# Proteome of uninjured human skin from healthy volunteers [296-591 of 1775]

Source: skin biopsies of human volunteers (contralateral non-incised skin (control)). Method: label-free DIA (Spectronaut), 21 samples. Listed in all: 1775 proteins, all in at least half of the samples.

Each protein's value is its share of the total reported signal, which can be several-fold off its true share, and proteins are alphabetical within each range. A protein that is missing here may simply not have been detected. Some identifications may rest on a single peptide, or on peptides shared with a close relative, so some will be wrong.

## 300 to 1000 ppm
gene,description
A0A0J9YY99,Ig-like domain-containing protein
ACAT1,"Acetyl-CoA acetyltransferase, mitochondrial"
ACTR2,Actin-related protein 2
ACTR3,Actin-related protein 3
ADH5,Alcohol dehydrogenase class-3
AHCY,Adenosylhomocysteinase
ALDH9A1,4-trimethylaminobutyraldehyde dehydrogenase
AOC3,Amine oxidase [copper-containing] 3
APOE,Apolipoprotein E
APRT,Adenine phosphoribosyltransferase
ARG1,Arginase-1
ARHGDIA,Rho GDP-dissociation inhibitor 1
ARL6IP5,PRA1 family protein 3
ASPN,Asporin
ASPRV1,Retroviral-like aspartic protease 1
ATP1B1,Sodium/potassium-transporting ATPase subunit beta-1
ATP5PB,"ATP synthase peripheral stalk subunit b, mitochondrial"
ATP5PO,"ATP synthase peripheral stalk subunit OSCP, mitochondrial"
B2M,Beta-2-microglobulin
BAG1,BAG family molecular chaperone regulator 1
C1QB,Complement C1q subcomponent subunit B
C1QC,Complement C1q subcomponent subunit C
CALML5,Calmodulin-like protein 5
CAPG,Macrophage-capping protein
CAPN1,Calpain-1 catalytic subunit
CAPZA2,F-actin-capping protein subunit alpha-2
CAPZB,F-actin-capping protein subunit beta
CCT3,T-complex protein 1 subunit gamma
CCT8,T-complex protein 1 subunit theta
CD44,CD44 antigen
CDC42,Cell division control protein 42 homolog
CDSN,Corneodesmosin
CFD,Complement factor D
CFH,Complement factor H
CIRBP,Cold-inducible RNA-binding protein
CKMT1A,"Creatine kinase U-type, mitochondrial"
CLEC3B,Tetranectin
CMA1,Chymase
CNDP2,Cytosolic non-specific dipeptidase
COL12A1,Collagen alpha-1(XII) chain
COL18A1,Collagen alpha-1(XVIII) chain
COX4I1,"Cytochrome c oxidase subunit 4 isoform 1, mitochondrial"
CRIP1,Cysteine-rich protein 1
CS,"Citrate synthase, mitochondrial"
CSTB,Cystatin-B
CTNNB1,Catenin beta-1
CYB5R3,NADH-cytochrome b5 reductase 3
CYCS,Cytochrome c
DDX39B,Spliceosome RNA helicase DDX39B
DDX3X,RNA helicase
DECR1,"2,4-dienoyl-CoA reductase [(3E)-enoyl-CoA-producing], mitochondrial"
DPYSL3,Dihydropyrimidinase-related protein 3
DSTN,Destrin
DYNC1H1,Cytoplasmic dynein 1 heavy chain 1
EEF1D,Elongation factor 1-delta
EEF1G,Elongation factor 1-gamma
EFTUD2,116 kDa U5 small nuclear ribonucleoprotein component
EIF5A,Eukaryotic translation initiation factor 5A-1
EIF6,Eukaryotic translation initiation factor 6
ESD,S-formylglutathione hydrolase
EZR,Ezrin
FABP5,Fatty acid-binding protein 5
FBLN1,Fibulin-1
FBN1,Fibrillin-1
GANAB,Neutral alpha-glucosidase AB
GNB2,Guanine nucleotide-binding protein G(I)/G(S)/G(T) subunit beta-2
GOT2,"Aspartate aminotransferase, mitochondrial"
GPNMB,Transmembrane glycoprotein NMB
GPX3,Glutathione peroxidase 3
GSTM3,Glutathione S-transferase Mu 3
HADHA,"Trifunctional enzyme subunit alpha, mitochondrial"
HK1,Hexokinase-1
HLA-B,"HLA class I histocompatibility antigen, B alpha chain"
HMGB1,High mobility group protein B1
HMGB2,High mobility group protein B2
HNRNPAB,Heterogeneous nuclear ribonucleoprotein A/B
HNRNPD,Heterogeneous nuclear ribonucleoprotein D0
HNRNPH1,Heterogeneous nuclear ribonucleoprotein H
HNRNPM,Heterogeneous nuclear ribonucleoprotein M
HP1BP3,Heterochromatin protein 1-binding protein 3
HRG,Histidine-rich glycoprotein
HSD17B10,3-hydroxyacyl-CoA dehydrogenase type-2
HSPA9,"Stress-70 protein, mitochondrial"
HSPE1,"10 kDa heat shock protein, mitochondrial"
HSPG2,Basement membrane-specific heparan sulfate proteoglycan core protein
IDH1,Isocitrate dehydrogenase [NADP] cytoplasmic
IDH2,"Isocitrate dehydrogenase [NADP], mitochondrial"
IGHV1-2,Immunoglobulin heavy variable 1-2
IGHV3-9/IGHV3-43D,Immunoglobulin heavy variable 3-9
IGLV3-21,Immunoglobulin lambda variable 3-21
ILF2,Interleukin enhancer-binding factor 2
ITIH4,Inter-alpha-trypsin inhibitor heavy chain H4
LAMP1,Lysosome-associated membrane glycoprotein 1
LCP1,Plastin-2
LDHB,L-lactate dehydrogenase B chain
MIF,Macrophage migration inhibitory factor
MMP8,Neutrophil collagenase
MYO1C,Unconventional myosin-Ic
NACA,"Nascent polypeptide-associated complex subunit alpha, muscle-specific form"
NSDHL,"Sterol-4-alpha-carboxylate 3-dehydrogenase, decarboxylating"
PCBP1,Poly(rC)-binding protein 1
PCBP2,Poly(rC)-binding protein 2
PDHA1,"Pyruvate dehydrogenase E1 component subunit alpha, somatic form, mitochondrial"
PGD,"6-phosphogluconate dehydrogenase, decarboxylating"
PHB1,Prohibitin 1
PHB2,Prohibitin-2
PIP,Prolactin-inducible protein
POF1B,Protein POF1B
PRXL2A,Peroxiredoxin-like 2A
PSMA7,Proteasome subunit alpha type-7
RAB11A,Ras-related protein Rab-11A
RAB5C,Ras-related protein Rab-5C
RAB6A,Ras-related protein Rab-6A
RAB7A,Ras-related protein Rab-7a
RBP4,Retinol-binding protein 4
RHOA,Transforming protein RhoA
RPL10,Large ribosomal subunit protein uL16
RPL10A,Large ribosomal subunit protein uL1
RPL14,Large ribosomal subunit protein eL14
RPL15,Large ribosomal subunit protein eL15
RPL17,Large ribosomal subunit protein uL22
RPL18,Large ribosomal subunit protein eL18
RPL18A,Large ribosomal subunit protein eL20
RPL27,Large ribosomal subunit protein eL27
RPL28,Large ribosomal subunit protein eL28
RPL3,Large ribosomal subunit protein uL3
RPL30,Large ribosomal subunit protein eL30
RPL38,Large ribosomal subunit protein eL38
RPL6,Large ribosomal subunit protein eL6
RPL7A,Large ribosomal subunit protein eL8
RPLP2,Large ribosomal subunit protein P2
RPS10,Small ribosomal subunit protein eS10
RPS13,Small ribosomal subunit protein uS15
RPS17,Small ribosomal subunit protein eS17
RPS19,Small ribosomal subunit protein eS19
RPS2,Small ribosomal subunit protein uS5
RPS23,Small ribosomal subunit protein uS12
RPS24,Small ribosomal subunit protein eS24
RPS3A,Small ribosomal subunit protein eS1
RPS8,Small ribosomal subunit protein eS8
RPSA,Small ribosomal subunit protein uS2
S100A4,Protein S100-A4
SELENBP1,Methanethiol oxidase
SERPINB12,Serpin B12
SERPIND1,Heparin cofactor 2
SERPINF1,Pigment epithelium-derived factor
SERPINF2,Alpha-2-antiplasmin
SLC25A5,ADP/ATP translocase 2
SLC2A1,"Solute carrier family 2, facilitated glucose transporter member 1"
SNRPD2,Small nuclear ribonucleoprotein Sm D2
SNRPD3,Small nuclear ribonucleoprotein Sm D3
SPTBN1,"Spectrin beta chain, non-erythrocytic 1"
ST13,Hsc70-interacting protein
STIP1,Stress-induced-phosphoprotein 1
TAGLN,Transgelin
TAGLN2,Transgelin-2
TGM3,Protein-glutamine gamma-glutamyltransferase E
TLN1,Talin-1
TMED10,Transmembrane emp24 domain-containing protein 10
TMEM109,Voltage-gated monoatomic cation channel TMEM109
TMEM33,Transmembrane protein 33
TMEM43,Transmembrane protein 43
TPM2,Tropomyosin beta chain
TPM3,Tropomyosin alpha-3 chain
TPM4,Tropomyosin alpha-4 chain
TPP1,Tripeptidyl-peptidase 1
TUBA1C,Tubulin alpha-1C chain
TUBA3C/TUBA3D,Tubulin alpha-3C chain
UBA1,Ubiquitin-like modifier-activating enzyme 1
UBE2V1,Ubiquitin-conjugating enzyme E2 variant 1
VDAC1,Non-selective voltage-gated ion channel VDAC1
VDAC2,Non-selective voltage-gated ion channel VDAC2
WASF2,Actin-binding protein WASF2
WDR1,WD repeat-containing protein 1
XRCC5,X-ray repair cross-complementing protein 5
XRCC6,X-ray repair cross-complementing protein 6
YWHAG,14-3-3 protein gamma

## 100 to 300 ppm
gene,description
ACADVL,"Very long-chain specific acyl-CoA dehydrogenase, mitochondrial"
ACO1,Cytoplasmic aconitate hydratase
ACO2,"Aconitate hydratase, mitochondrial"
ACTR1A,Alpha-centractin
AGT,Angiotensinogen
AK3,"GTP:AMP phosphotransferase AK3, mitochondrial"
AKR1A1,Aldo-keto reductase family 1 member A1
AKR1C1,Aldo-keto reductase family 1 member C1
AKR7A2,Aflatoxin B1 aldehyde reductase member 2
ALDH1A1,Aldehyde dehydrogenase 1A1
ALDH3A1,"Aldehyde dehydrogenase, dimeric NADP-preferring"
ALDH3A2,Aldehyde dehydrogenase family 3 member A2
ANP32B,Acidic leucine-rich nuclear phosphoprotein 32 family member B
ARF4,ADP-ribosylation factor 4
ARHGAP17,Rho GTPase-activating protein 17
ARPC2,Actin-related protein 2/3 complex subunit 2
ATP1B3,Sodium/potassium-transporting ATPase subunit beta-3
ATP5F1C,"ATP synthase F(1) complex subunit gamma, mitochondrial"
ATP6V1A,V-type proton ATPase catalytic subunit A
BCAP31,B-cell receptor-associated protein 31
C1QA,Complement C1q subcomponent subunit A
CALML3,Calmodulin-like protein 3
CANX,Calnexin
CAST,Calpastatin
CAVIN3,Caveolae-associated protein 3
CCT4,T-complex protein 1 subunit delta
CCT6A,T-complex protein 1 subunit zeta
CD47,Leukocyte surface antigen CD47
CD59,CD59 glycoprotein
CD9,CD9 antigen
CRABP2,Cellular retinoic acid-binding protein 2
CREG1,Protein CREG1
CRYAB,Alpha-crystallin B chain
CTNNA1,Catenin alpha-1
CYB5R1,NADH-cytochrome b5 reductase 1
CZIB,CXXC motif containing zinc binding protein
DDOST,Dolichyl-diphosphooligosaccharide--protein glycosyltransferase 48 kDa subunit
DDX5,Probable ATP-dependent RNA helicase DDX5
DLST,"Dihydrolipoyllysine-residue succinyltransferase component of 2-oxoglutarate dehydrogenase complex, mitochondrial"
ECH1,"Delta(3,5)-Delta(2,4)-dienoyl-CoA isomerase, mitochondrial"
EHD1,EH domain-containing protein 1
F11R,Junctional adhesion molecule A
F2,Prothrombin
FBLN2,Fibulin-2
FHL1,Four and a half LIM domains protein 1
FMOD,Fibromodulin
GLOD4,Glyoxalase domain-containing protein 4
GM2A,Ganglioside GM2 activator
GNAI1,Guanine nucleotide-binding protein G(i) subunit alpha-1
IGHV1-69,Immunoglobulin heavy variable 1-69
IGHV5-51,Immunoglobulin heavy variable 5-51
ILF3,Interleukin enhancer-binding factor 3
LAMB2,Laminin subunit beta-2
LAMP2,Lysosome-associated membrane glycoprotein 2
LANCL1,Glutathione S-transferase LANCL1
LAP3,Cytosol aminopeptidase
LMNB2,Lamin-B2
MGST3,"Glutathione S-transferase 3, mitochondrial"
MPZ,Myelin protein P0
MYLK,"Myosin light chain kinase, smooth muscle"
NDRG1,Protein NDRG1
NIBAN2,Protein Niban 2
NONO,Non-POU domain-containing octamer-binding protein
NOP56,Nucleolar protein 56
NT5C,"5'(3')-deoxyribonucleotidase, cytosolic type"
PA2G4,Proliferation-associated protein 2G4
PABPC1,Polyadenylate-binding protein 1
PAFAH1B2,Platelet-activating factor acetylhydrolase IB subunit alpha2
PCMT1,Protein-L-isoaspartate(D-aspartate) O-methyltransferase
PCOLCE,Procollagen C-endopeptidase enhancer 1
PCYOX1,Prenylcysteine oxidase 1
PDIA6,Protein disulfide-isomerase A6
PGRMC1,Membrane-associated progesterone receptor component 1
PGRMC2,Membrane-associated progesterone receptor component 2
PODN,Podocan
PON1,Serum paraoxonase/arylesterase 1
PPP1CB,Serine/threonine-protein phosphatase PP1-beta catalytic subunit
PPP2CB/PPP2CA,Serine/threonine-protein phosphatase 2A catalytic subunit beta isoform
PPP2R1A,Serine/threonine-protein phosphatase 2A 65 kDa regulatory subunit A alpha isoform
PRKCSH,Glucosidase 2 subunit beta
PSMA4,Proteasome subunit alpha type-4
PSMB6,Proteasome subunit beta type-6
PTBP1,Polypyrimidine tract-binding protein 1
RAB1A,Ras-related protein Rab-1A
RAB1B,Ras-related protein Rab-1B
RAB27B,Ras-related protein Rab-27B
RAC2,Ras-related C3 botulinum toxin substrate 2
RAP1B,Ras-related protein Rap-1b
RBMX,"RNA-binding motif protein, X chromosome"
RPL19,Large ribosomal subunit protein eL19
RPL23,Large ribosomal subunit protein uL14
RPL32,Large ribosomal subunit protein eL32
RPL35A,Large ribosomal subunit protein eL33
RPL5,Large ribosomal subunit protein uL18
RPL9,Large ribosomal subunit protein uL6
RPN1,Dolichyl-diphosphooligosaccharide--protein glycosyltransferase subunit 1
RPS11,Small ribosomal subunit protein uS17
RPS20,Small ribosomal subunit protein uS10
RPS27,Small ribosomal subunit protein eS27
SDHB,"Succinate dehydrogenase [ubiquinone] iron-sulfur subunit, mitochondrial"
SEPTIN7,Septin-7
SERBP1,SERPINE1 mRNA-binding protein 1
SET,Protein SET
SFPQ,"Splicing factor, proline- and glutamine-rich"
SH3BGRL,Adapter SH3BGRL
SOD2,"Superoxide dismutase [Mn], mitochondrial"
SRRM1,Serine/arginine repetitive matrix protein 1
SSR1,Translocon-associated protein subunit alpha
SSR4,Translocon-associated protein subunit delta
TACSTD2,Tumor-associated calcium signal transducer 2
TAF15,TATA-binding protein-associated factor 2N
TCP1,T-complex protein 1 subunit alpha
TRIM28,Transcription intermediary factor 1-beta
TUBB6,Tubulin beta-6 chain
TUFM,"Elongation factor Tu, mitochondrial"
TXNDC17,Thioredoxin domain-containing protein 17
UQCRC1,"Cytochrome b-c1 complex subunit 1, mitochondrial"
USP5,Ubiquitin carboxyl-terminal hydrolase 5
VCAN,Versican core protein